Title: APZ42_022447 – glutathione transferase in Daphnia magna [A0A164VJ82]

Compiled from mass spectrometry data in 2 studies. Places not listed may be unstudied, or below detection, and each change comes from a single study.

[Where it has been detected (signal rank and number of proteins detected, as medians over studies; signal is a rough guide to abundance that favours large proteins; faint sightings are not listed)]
• gut [no. 170 of 5000 (1 study)]
• whole body [no. 280 of 4400 (1 study)]
• whole organism [no. 620 of 2300 (1 study)]